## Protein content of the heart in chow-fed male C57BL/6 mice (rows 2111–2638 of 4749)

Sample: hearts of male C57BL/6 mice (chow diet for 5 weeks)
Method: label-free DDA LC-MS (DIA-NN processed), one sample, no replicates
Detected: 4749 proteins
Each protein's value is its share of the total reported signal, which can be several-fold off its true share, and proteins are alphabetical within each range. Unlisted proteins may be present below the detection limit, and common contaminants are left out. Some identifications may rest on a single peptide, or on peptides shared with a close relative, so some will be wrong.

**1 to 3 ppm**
Bola2 BolA-like protein 2
Cops5 COP9 signalosome complex subunit 5
Dtna Dystrobrevin alpha
Epn1 Epsin-1
Filip1 Filamin-A-interacting protein 1
Flot1 Flotillin-1
G6pd2/G6pdx Glucose-6-phosphate 1-dehydrogenase 2
Galt Galactose-1-phosphate uridylyltransferase
Gcat 2-amino-3-ketobutyrate coenzyme A ligase, mitochondrial
Gsk3b Glycogen synthase kinase-3 beta
Hypk Huntingtin-interacting protein K
Irgm1 Immunity-related GTPase family M protein 1
Jpt1 Jupiter microtubule associated homolog 1
Mars2 Methionine--tRNA ligase, mitochondrial
Med1 Mediator of RNA polymerase II transcription subunit 1
Mrpl43 Large ribosomal subunit protein mL43
Mup20 Major urinary protein 20
Pitpnb/Pitpna Phosphatidylinositol transfer protein beta isoform
Prrc2c Protein PRRC2C
Qsox1 Sulfhydryl oxidase 1
Rdh14 Retinol dehydrogenase 14
Selenop Selenoprotein P
Spag9 C-Jun-amino-terminal kinase-interacting protein 4
Tm4sf1 Transmembrane 4 L6 family member 1

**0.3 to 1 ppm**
Aarsd1 Alanyl-tRNA editing protein Aarsd1
Abcc9 ATP-binding cassette sub-family C member 9
Abhd10 Palmitoyl-protein thioesterase ABHD10, mitochondrial
Abhd5 1-acylglycerol-3-phosphate O-acyltransferase ABHD5
Acss2 Acetyl-coenzyme A synthetase, cytoplasmic
Actl6a Actin-like protein 6A
Actr1b Beta-centractin
Add2 Beta-adducin
Ado 2-aminoethanethiol dioxygenase
Adprs ADP-ribosylhydrolase ARH3
Agfg1 Arf-GAP domain and FG repeat-containing protein 1
Ahcyl1/Ahcyl2 S-adenosylhomocysteine hydrolase-like protein 1
Akr1b7 Aldo-keto reductase family 1 member B7
Akt1s1 Proline-rich AKT1 substrate 1
Aldh1l2 Mitochondrial 10-formyltetrahydrofolate dehydrogenase
Aldh3a1 Aldehyde dehydrogenase, dimeric NADP-preferring
Aldh3a2 Aldehyde dehydrogenase family 3 member A2
Alox12 Polyunsaturated fatty acid lipoxygenase ALOX12
Ampd1/Ampd3 AMP deaminase 1
Ank3 Ankyrin-3
Ankrd23 Ankyrin repeat domain-containing protein 23
Apoc4 Apolipoprotein C-IV
Apod Apolipoprotein D
Appl1 DCC-interacting protein 13-alpha
Arcn1 Coatomer subunit delta
Arfgap2 ADP-ribosylation factor GTPase-activating protein 2
Arg1 Arginase-1
Arhgap31 Rho GTPase-activating protein 31
Arid1a/Anxa1 AT-rich interactive domain-containing protein 1A
Arl3 ADP-ribosylation factor-like protein 3
Arl8b ADP-ribosylation factor-like protein 8B
Arpc1b Actin-related protein 2/3 complex subunit 1B
Asah1 Acid ceramidase
Atl2 Atlastin-2
Atp6v1e2/Atp6v1e1 V-type proton ATPase subunit E 2
Atp6v1f V-type proton ATPase subunit F
Atxn2 Ataxin-2
Atxn2l Ataxin-2-like protein
Bag1 BAG family molecular chaperone regulator 1
Bcap29 B-cell receptor-associated protein 29
Bcs1l Mitochondrial chaperone BCS1
Bhmt Betaine--homocysteine S-methyltransferase 1
Bicd2 Protein bicaudal D homolog 2
Bnip1 Vesicle transport protein SEC20
Bzw1/Bzw2 eIF5-mimic protein 2
C4bpa C4b-binding protein
C8g Complement component C8 gamma chain
Ca4 Carbonic anhydrase 4
Cab39l/Cab39 Calcium-binding protein 39-like
Cacna2d2/Cacna2d1 Voltage-dependent calcium channel subunit alpha-2/delta-2
Cacnb2 Voltage-dependent L-type calcium channel subunit beta-2
Ccdc47 PAT complex subunit CCDC47
Ccdc88c Protein Daple
Cd300lg CMRF35-like molecule 9
Cd38 ADP-ribosyl cyclase/cyclic ADP-ribose hydrolase 1
Cd59a CD59A glycoprotein
Cd81 CD81 antigen
Cd9 CD9 antigen
Cd99 CD99 antigen
Cdipt CDP-diacylglycerol--inositol 3-phosphatidyltransferase
Cdkn1b Cyclin-dependent kinase inhibitor 1B
Cenpv Centromere protein V
Chchd5 Coiled-coil-helix-coiled-coil-helix domain-containing protein 5
Chordc1 Cysteine and histidine-rich domain-containing protein 1
Cirbp Cold-inducible RNA-binding protein
Clec3b Tetranectin
Clns1a Methylosome subunit pICln
Cnn2 Calponin-2
Cnst Consortin
COA4 Cytochrome c oxidase assembly factor 4 homolog, mitochondrial
Coasy Bifunctional coenzyme A synthase
Col14a1 Collagen alpha-1(XIV) chain
Commd3 COMM domain-containing protein 3
Copg1 Coatomer subunit gamma-1
Cops6 COP9 signalosome complex subunit 6
Coq4 Ubiquinone biosynthesis protein COQ4 homolog, mitochondrial
Cox15 Heme A synthase COX15
Cox19 Cytochrome c oxidase assembly protein COX19
Cpb2 Carboxypeptidase B2
Cpne1 Copine-1
Cpne3 Copine-3
Cpsf1 Cleavage and polyadenylation specificity factor subunit 1
Crygd/Cryga/Crygf/… Gamma-crystallin D
Cryl1 Lambda-crystallin homolog
Csde1 Cold shock domain-containing protein E1
Csnk2b Casein kinase II subunit beta
Cstb Cystatin-B
Ctbp2/Ctbp1 C-terminal-binding protein 2
Ctsh Pro-cathepsin H
Cul1 Cullin-1
Cul2 Cullin-2
Cul5 Cullin-5
Cxadr Coxsackievirus and adenovirus receptor homolog
D3Ertd751e UPF0462 protein C4orf33 homolog
Dab2 Disabled homolog 2
Dap3 Small ribosomal subunit protein mS29
Dcakd Dephospho-CoA kinase domain-containing protein
Dcun1d1 DCN1-like protein 1
Dcun1d2 DCN1-like protein 2
Ddrgk1 DDRGK domain-containing protein 1
Ddx6 Probable ATP-dependent RNA helicase DDX6
Dguok Deoxyguanosine kinase, mitochondrial
Dhrs7 Dehydrogenase/reductase SDR family member 7
Dhrs7b Dehydrogenase/reductase SDR family member 7B
Dhrs7c Dehydrogenase/reductase SDR family member 7C
Dhx9 ATP-dependent RNA helicase A
Diablo Diablo IAP-binding mitochondrial protein
Dlg2/Dlg3/Dlg1 Disks large homolog 2
Dnaja1 DnaJ homolog subfamily A member 1
Dnajc11 DnaJ homolog subfamily C member 11
Dnajc19 Mitochondrial import inner membrane translocase subunit TIM14
Dnm1/Dnm2 Dynamin-1
Dohh Deoxyhypusine hydroxylase
Dpy30 Protein dpy-30 homolog
Dusp23 Dual specificity protein phosphatase 23
Dynll1 Dynein light chain 1, cytoplasmic
Ears2 Nondiscriminating glutamyl-tRNA synthetase EARS2, mitochondrial
Ecm1 Extracellular matrix protein 1
Egln1 Egl nine homolog 1
Ehbp1l1 EH domain-binding protein 1-like protein 1
Ehhadh Peroxisomal bifunctional enzyme
Eif1 Eukaryotic translation initiation factor 1
Eif1a/Eif1ax Eukaryotic translation initiation factor 1A
Eif1ax Eukaryotic translation initiation factor 1A, X-chromosomal
Eif2s3x Eukaryotic translation initiation factor 2 subunit 3, X-linked
Eif3d Eukaryotic translation initiation factor 3 subunit D
Eif3k Eukaryotic translation initiation factor 3 subunit K
Eif4g3/Eif4g1 Eukaryotic translation initiation factor 4 gamma 3
Eif5b Eukaryotic translation initiation factor 5B
Emc7 Endoplasmic reticulum membrane protein complex subunit 7
Endod1 Endonuclease domain-containing 1 protein
Eng Endoglin
Entpd2 Ectonucleoside triphosphate diphosphohydrolase 2
Entpd7 Ectonucleoside triphosphate diphosphohydrolase 7
Epn3/Epn1 Epsin-3
Eps15 Epidermal growth factor receptor substrate 15
Erap1 Endoplasmic reticulum aminopeptidase 1
Erbin Erbin
Ergic1 Endoplasmic reticulum-Golgi intermediate compartment protein 1
Erh Enhancer of rudimentary homolog
Esyt2 Extended synaptotagmin-2
F11r Junctional adhesion molecule A
F13b Coagulation factor XIII B chain
Faf1 FAS-associated factor 1
Fam114a2 Protein FAM114A2
Fam98b Protein FAM98B
Fars2 Phenylalanine--tRNA ligase, mitochondrial
Fbxo40 F-box only protein 40
Fcgrt IgG receptor FcRn large subunit p51
Fhl3 Four and a half LIM domains protein 3
Fitm1 Fat storage-inducing transmembrane protein 1
Fmr1/Fxr2/Fxr1 Fragile X messenger ribonucleoprotein 1
Fn3krp Ketosamine-3-kinase
Fnta Protein farnesyltransferase/geranylgeranyltransferase type-1 subunit alpha
Fra10ac1 Protein FRA10AC1 homolog
Fscn1 Fascin
Fxr1 RNA-binding protein FXR1
Fyb2 FYN-binding protein 2
Fyco1 FYVE and coiled-coil domain-containing protein 1
G3bp2 Ras GTPase-activating protein-binding protein 2
Gaa Lysosomal alpha-glucosidase
Galk2 N-acetylgalactosamine kinase
Galm Galactose mutarotase
Gan Gigaxonin
Gapdhs Glyceraldehyde-3-phosphate dehydrogenase, testis-specific
Gapvd1 GTPase-activating protein and VPS9 domain-containing protein 1
Gatb Glutamyl-tRNA(Gln) amidotransferase subunit B, mitochondrial
Gatc Glutamyl-tRNA(Gln) amidotransferase subunit C, mitochondrial
Gdf2/Bmp10 Growth/differentiation factor 2
Gfap/Krt85/Krt7/… Glial fibrillary acidic protein
Gmfg/Gmfb Glia maturation factor gamma
Gnao1 Guanine nucleotide-binding protein G(o) subunit alpha
Gng11 Guanine nucleotide-binding protein G(I)/G(S)/G(O) subunit gamma-11
Golga2 Golgin subfamily A member 2
Grcc10 Protein C10
Gspt1 Eukaryotic peptide chain release factor GTP-binding subunit ERF3A
Gstt2 Glutathione S-transferase theta-2
Gypc Glycophorin-C
H2-L/H2-Q10 H-2 class I histocompatibility antigen, L-D alpha chain
H2-Q8/H2-T23/H2-Q10 H-2 class I histocompatibility antigen, Q8 alpha chain
Hax1 HCLS1-associated protein X-1
Hcls1 Hematopoietic lineage cell-specific protein
Hdac8 Histone deacetylase 8
Hephl1/Cp/Heph Ferroxidase HEPHL1
Herc2 E3 ubiquitin-protein ligase HERC2
Hgs Hepatocyte growth factor-regulated tyrosine kinase substrate
Hint3 Adenosine 5'-monophosphoramidase HINT3
Hp Haptoglobin
Hpca/Hpcal1 Neuron-specific calcium-binding protein hippocalcin
Hpcal1 Hippocalcin-like protein 1
Hras GTPase HRas
Hsbp1 Heat shock factor-binding protein 1
Icam1 Intercellular adhesion molecule 1
Idi1 Isopentenyl-diphosphate Delta-isomerase 1
Ifi35 Interferon-induced 35 kDa protein homolog
Igf2r Cation-independent mannose-6-phosphate receptor
Ilf2 Interleukin enhancer-binding factor 2
Ilf3 Interleukin enhancer-binding factor 3
Impa2 Inositol monophosphatase 2
Impdh2 Inosine-5'-monophosphate dehydrogenase 2
Inpp1 Inositol polyphosphate 1-phosphatase
Inpp5a Inositol polyphosphate-5-phosphatase A
Inpp5f Phosphatidylinositide phosphatase SAC2
Inppl1 Phosphatidylinositol 3,4,5-trisphosphate 5-phosphatase 2
Itga5 Integrin alpha-5
Itga8 Integrin alpha-8
Itgb1bp2 Integrin beta-1-binding protein 2
Itpr3 Inositol 1,4,5-trisphosphate-gated calcium channel ITPR3
Kctd12 BTB/POZ domain-containing protein KCTD12
Klc1 Kinesin light chain 1
Klc4 Kinesin light chain 4
Kpna4 Importin subunit alpha-3
Kpna6/Kpna1 Importin subunit alpha-7
Kras/Nras/Hras GTPase KRas
Krt18/Krt19 Keratin, type I cytoskeletal 18
Lactb Serine beta-lactamase-like protein LACTB, mitochondrial
Lamtor3 Ragulator complex protein LAMTOR3
Lancl2 LanC-like protein 2
Lars1 Leucine--tRNA ligase, cytoplasmic
Lcat Phosphatidylcholine-sterol acyltransferase
Lclat1 Lysocardiolipin acyltransferase 1
Lemd2 LEM domain-containing protein 2
Lgalsl Galectin-related protein
Lgmn Legumain
Lhpp Phospholysine phosphohistidine inorganic pyrophosphate phosphatase
Lias Lipoyl synthase, mitochondrial
Lima1 LIM domain and actin-binding protein 1
Lims2/Lims1 LIM and senescent cell antigen-like-containing domain protein 2
Lin7a/Lin7c Protein lin-7 homolog A
Lin7c Protein lin-7 homolog C
Lipg Endothelial lipase
Loxl1 Lysyl oxidase homolog 1
Lrrc20 Leucine-rich repeat-containing protein 20
Lrrn4 Leucine-rich repeat neuronal protein 4
Lsm4 U6 snRNA-associated Sm-like protein LSm4
Lsm7 U6 snRNA-associated Sm-like protein LSm7
Luc7l2 Putative RNA-binding protein Luc7-like 2
Ly6c1 Lymphocyte antigen 6C1
Lyrm2 LYR motif-containing protein 2
Lyve1 Lymphatic vessel endothelial hyaluronic acid receptor 1
Lztfl1 Leucine zipper transcription factor-like protein 1
M6pr Cation-dependent mannose-6-phosphate receptor
Map1b Microtubule-associated protein 1B
Map1lc3a/Map1lc3b Microtubule-associated protein 1 light chain 3 alpha
Map3k20 Mitogen-activated protein kinase kinase kinase 20
Map3k3/Map3k2 Mitogen-activated protein kinase kinase kinase 3
Mapk14 Mitogen-activated protein kinase 14
Mapk15 Mitogen-activated protein kinase 15
Mbp Myelin basic protein
Mcpt4 Mast cell protease 4
Mcrip2 MAPK regulated corepressor interacting protein 2
Mesd LRP chaperone MESD
Mfap2 Microfibrillar-associated protein 2
Mfap4 Microfibril-associated glycoprotein 4
Mgst1 Microsomal glutathione S-transferase 1
Mia2 Melanoma inhibitory activity protein 2
Mien1 Migration and invasion enhancer 1
Mlf2 Myeloid leukemia factor 2
Mpv17 Mitochondrial inner membrane protein Mpv17
Mrpl11 Large ribosomal subunit protein uL11m
Mrpl13 Large ribosomal subunit protein uL13m
Mrpl14 Large ribosomal subunit protein uL14m
Mrpl15 Large ribosomal subunit protein uL15m
Mrpl18 Large ribosomal subunit protein uL18m
Mrpl23 Large ribosomal subunit protein uL23m
Mrpl3 Large ribosomal subunit protein uL3m
Mrpl34 Large ribosomal subunit protein bL34m
Mrpl47 Large ribosomal subunit protein uL29m
Mrpl53 Large ribosomal subunit protein mL53
Mrpl54 Large ribosomal subunit protein mL54
Mrps15 Small ribosomal subunit protein uS15m
Mrps16 Small ribosomal subunit protein bS16m
Mrps18b Small ribosomal subunit protein mS40
Mrps25 Small ribosomal subunit protein mS25
Mrps26 Small ribosomal subunit protein mS26
Mrps30 Large ribosomal subunit protein mL65
Mrps35 Small ribosomal subunit protein mS35
Mrps7 Small ribosomal subunit protein uS7m
Msi1/Msi2 RNA-binding protein Musashi homolog 1
Mtatp6 ATP synthase F(0) complex subunit a
Mtm1 Myotubularin
Mup1 Major urinary protein 1
Mup17 Major urinary protein 17
Mup2 Major urinary protein 2
Myadm Myeloid-associated differentiation marker
Myh8 Myosin-8
Myl10 Myosin regulatory light chain 10
Mylk2/Mylk4/Mylk3 Myosin light chain kinase 2, skeletal/cardiac muscle
Myo18a Unconventional myosin-XVIIIa
Myo9b Unconventional myosin-IXb
Ncstn Nicastrin
Nde1 Nuclear distribution protein nudE homolog 1
Nectin2 Nectin-2
Ngdn Neuroguidin
Nmt2/Nmt1 Glycylpeptide N-tetradecanoyltransferase 2
Nolc1 Nucleolar and coiled-body phosphoprotein 1
Nomo1 BOS complex subunit NOMO1
Nono Non-POU domain-containing octamer-binding protein
Nploc4 Nuclear protein localization protein 4 homolog
Npr3 Atrial natriuretic peptide receptor 3
Nt5c1a Cytosolic 5'-nucleotidase 1A
Nt5dc3 5'-nucleotidase domain-containing protein 3
Nucb2 Nucleobindin-2
Nucks1 Nuclear ubiquitous casein and cyclin-dependent kinase substrate 1
Nudcd2 NudC domain-containing protein 2
Nudcd3 NudC domain-containing protein 3
Nudt13 NAD(P)H pyrophosphatase NUDT13, mitochondrial
Nudt19 Acyl-coenzyme A diphosphatase NUDT19
Nudt5 ADP-sugar pyrophosphatase
Numa1 Nuclear mitotic apparatus protein 1
Nup62 Nuclear pore glycoprotein p62
Optn Optineurin
Orm3/Orm2/Orm1 Alpha-1-acid glycoprotein 3
Otc Ornithine transcarbamylase, mitochondrial
Oxa1l Mitochondrial inner membrane protein OXA1L
Pals2 Protein PALS2
Parl Presenilin-associated rhomboid-like protein, mitochondrial
Pdcd10 Programmed cell death protein 10
Pdcd6 Programmed cell death protein 6
Pdcl3 Phosducin-like protein 3
Pdlim7 PDZ and LIM domain protein 7
Pds5b Sister chromatid cohesion protein PDS5 homolog B
Pet117 Protein PET117 homolog, mitochondrial
Pfkfb2 6-phosphofructo-2-kinase/fructose-2,6-bisphosphatase 2
Pfn2 Profilin-2
Pgk2 Phosphoglycerate kinase 2
Phgdh D-3-phosphoglycerate dehydrogenase
Phldb1 Pleckstrin homology-like domain family B member 1
Pkd1 Polycystin-1
Pkig cAMP-dependent protein kinase inhibitor gamma
Plbd2 Putative phospholipase B-like 2
Plek Pleckstrin
Plk2 Serine/threonine-protein kinase PLK2
Plxnb2 Plexin-B2
Pnpla8 Calcium-independent phospholipase A2-gamma
Pou2f1 POU domain, class 2, transcription factor 1
Ppcs Phosphopantothenate--cysteine ligase
Ppm1f Protein phosphatase 1F
Ppme1 Protein phosphatase methylesterase 1
Ppp2r1b Serine/threonine-protein phosphatase 2A 65 kDa regulatory subunit A beta isoform
Ppp2r2c/Ppp2r2a Serine/threonine-protein phosphatase 2A 55 kDa regulatory subunit B gamma isoform
Ppp2r2d/Ppp2r2a/Ppp2r2b Serine/threonine-protein phosphatase 2A 55 kDa regulatory subunit B delta isoform
Preb Guanine nucleotide-exchange factor SEC12
Prkab2 5'-AMP-activated protein kinase subunit beta-2
Prkag1 5'-AMP-activated protein kinase subunit gamma-1
Psip1 PC4 and SFRS1-interacting protein
Psmd14 26S proteasome non-ATPase regulatory subunit 14
Psme4 Proteasome activator complex subunit 4
Psmf1 Proteasome inhibitor PI31 subunit
Ptbp1 Polypyrimidine tract-binding protein 1
Pter N-acetyltaurine hydrolase
Ptgds Prostaglandin-H2 D-isomerase
Pxmp2 Peroxisomal membrane protein 2
Pxn Paxillin
Pym1 Partner of Y14 and mago
Rab39a/Rab6b/Rab6a Ras-related protein Rab-39A
Rab5a Ras-related protein Rab-5A
Rab8a Ras-related protein Rab-8A
Rab9a Ras-related protein Rab-9A
Rabggta Geranylgeranyl transferase type-2 subunit alpha
Rap1b Ras-related protein Rap-1b
Rasip1 Ras-interacting protein 1
Rbm14 RNA-binding protein 14
Rbm8a RNA-binding protein 8A
Rcc1 Regulator of chromosome condensation
Rcn2 Reticulocalbin-2
Rhob Rho-related GTP-binding protein RhoB
Rhoc Rho-related GTP-binding protein RhoC
Rmdn3 Regulator of microtubule dynamics protein 3
Rnf123 E3 ubiquitin-protein ligase RNF123
Rock1 Rho-associated protein kinase 1
Rock2 Rho-associated protein kinase 2
Rpe Ribulose-phosphate 3-epimerase
Rpl18a Large ribosomal subunit protein eL20
Rpl30 Large ribosomal subunit protein eL30
Rpl36 Large ribosomal subunit protein eL36
Rps27 Small ribosomal subunit protein eS27
Rps27l/Rps27 Small ribosomal subunit protein eS27-like
Rrad GTP-binding protein RAD
Ruvbl2 RuvB-like 2
Rwdd1 RWD domain-containing protein 1
S100a9 Protein S100-A9
Saa4 Serum amyloid A-4 protein
Sae1 SUMO-activating enzyme subunit 1
Samhd1 Deoxynucleoside triphosphate triphosphohydrolase SAMHD1
Sbds Ribosome maturation protein SBDS
Scamp3 Secretory carrier-associated membrane protein 3
Sco2 Protein SCO2 homolog, mitochondrial
Scoc Short coiled-coil protein
Sec13 Protein SEC13 homolog
Sec61b Protein transport protein Sec61 subunit beta
Septin10/Septin7/Septin14 Septin-10
Septin11 Septin-11
Septin8/Septin11 Septin-8
Serpina3a/Serpina3n Serine protease inhibitor A3A
Setd7 Histone-lysine N-methyltransferase SETD7
Sf1 Splicing factor 1
Sf3a3 Splicing factor 3A subunit 3
Sfn 14-3-3 protein sigma
Shmt1/Shmt2 Serine hydroxymethyltransferase, cytosolic
Sirt2 NAD-dependent protein deacetylase sirtuin-2
Sirt3 NAD-dependent protein deacetylase sirtuin-3
Slc25a18/Slc25a22 Mitochondrial glutamate carrier 2
Slc8a2 Sodium/calcium exchanger 2
Smap Small acidic protein
Smim20 Small integral membrane protein 20
Smpd2 Sphingomyelin phosphodiesterase 2
Snap29 Synaptosomal-associated protein 29
Snrnp70 U1 small nuclear ribonucleoprotein 70 kDa
Snrpa1 U2 small nuclear ribonucleoprotein A'
Snrpd3 Small nuclear ribonucleoprotein Sm D3
Snrpe Small nuclear ribonucleoprotein E
Snu13 NHP2-like protein 1
Snx6 Sorting nexin-6
Spag7 Sperm-associated antigen 7
Sparcl1 SPARC-like protein 1
Srm Spermidine synthase
Srrm2 Serine/arginine repetitive matrix protein 2
Ssr4 Translocon-associated protein subunit delta
St6galnac1 Alpha-N-acetylgalactosaminide alpha-2,6-sialyltransferase 1
Stat1 Signal transducer and activator of transcription 1
Stat3 Signal transducer and activator of transcription 3
Stat5b Signal transducer and activator of transcription 5B
Stk24 Serine/threonine-protein kinase 24
Stk25/Stk24/Stk26 Serine/threonine-protein kinase 25
Stmn1 Stathmin
Stoml3 Stomatin-like protein 3
Strn3 Striatin-3
Stx4 Syntaxin-4
Surf4 Surfeit locus protein 4
Syne2 Nesprin-2
Syne3 Nesprin-3
Synrg Synergin gamma
Tars2 Threonine--tRNA ligase, mitochondrial
Tecrl Trans-2,3-enoyl-CoA reductase-like
Tesc Calcineurin B homologous protein 3
Tgfb1i1 Transforming growth factor beta-1-induced transcript 1 protein
Tgfbi Transforming growth factor-beta-induced protein ig-h3
Thbd Thrombomodulin
Them4 Acyl-coenzyme A thioesterase THEM4
Thrap3 Thyroid hormone receptor-associated protein 3
Timm22 Mitochondrial import inner membrane translocase subunit Tim22
Timm29 Mitochondrial import inner membrane translocase subunit Tim29
Tjp2 Tight junction protein 2
Tkfc Triokinase/FMN cyclase
Tm9sf2 Transmembrane 9 superfamily member 2
Tmed1 Transmembrane emp24 domain-containing protein 1
Tmed2 Transmembrane emp24 domain-containing protein 2
Tmed4 Transmembrane emp24 domain-containing protein 4
Tmed5 Transmembrane emp24 domain-containing protein 5
Tmed9 Transmembrane emp24 domain-containing protein 9
Tmem11 Transmembrane protein 11, mitochondrial
Tmem14c Transmembrane protein 14C
Tmem160 Transmembrane protein 160
Tmem186 Transmembrane protein 186
Tmod2 Tropomodulin-2
Tmtc3 Protein O-mannosyl-transferase TMTC3
Tmx2 Thioredoxin-related transmembrane protein 2
Tmx3 Protein disulfide-isomerase TMX3
Tnfaip8 Tumor necrosis factor alpha-induced protein 8
Tnni3k Serine/threonine-protein kinase TNNI3K
Tnpo1 Transportin-1
Tomm34 Mitochondrial import receptor subunit TOM34
Tomm6 Mitochondrial import receptor subunit TOM6 homolog
Tpmt Thiopurine S-methyltransferase
Tra2b Transformer-2 protein homolog beta
Trak1 Trafficking kinesin-binding protein 1
Treml1 Trem-like transcript 1 protein
Trim40 E3 ubiquitin ligase TRIM40
Triobp TRIO and F-actin-binding protein
Trmt112 Multifunctional methyltransferase subunit TRM112-like protein
Trmu Mitochondrial tRNA-specific 2-thiouridylase 1
Trrap Transformation/transcription domain-associated protein
Tsc22d1 TSC22 domain family protein 1
Tsg101 Tumor susceptibility gene 101 protein
Twsg1 Twisted gastrulation protein homolog 1
U2surp U2 snRNP-associated SURP motif-containing protein
Uba3 NEDD8-activating enzyme E1 catalytic subunit
Ube2b Ubiquitin-conjugating enzyme E2 B
Ube2i SUMO-conjugating enzyme UBC9
Ube2o (E3-independent) E2 ubiquitin-conjugating enzyme UBE2O
Ube3a Ubiquitin-protein ligase E3A
Ubfd1 Ubiquitin domain-containing protein UBFD1
Ubqln3/Ubqln4 Ubiquilin-3
Ucp3 Putative mitochondrial transporter UCP3
Ufm1 Ubiquitin-fold modifier 1
Ugdh UDP-glucose 6-dehydrogenase
Uri1 Unconventional prefoldin RPB5 interactor
Uvrag UV radiation resistance-associated protein
Vamp5 Vesicle-associated membrane protein 5
Vars2 Valine--tRNA ligase, mitochondrial
Vat1 Synaptic vesicle membrane protein VAT-1 homolog
Vps26b Vacuolar protein sorting-associated protein 26B
Vps4a/Vps4b Vacuolar protein sorting-associated protein 4A
Vwa1 von Willebrand factor A domain-containing protein 1
Vwf von Willebrand factor
Wdfy2 WD repeat and FYVE domain-containing protein 2
Yme1l1 ATP-dependent zinc metalloprotease YME1L1
Zbtb41 Zinc finger and BTB domain-containing protein 41
Zc3h15 Zinc finger CCCH domain-containing protein 15
Zmpste24 CAAX prenyl protease 1 homolog
Znf207 BUB3-interacting and GLEBS motif-containing protein ZNF207
Znf827 Zinc finger protein 827
Zpr1 Zinc finger protein ZPR1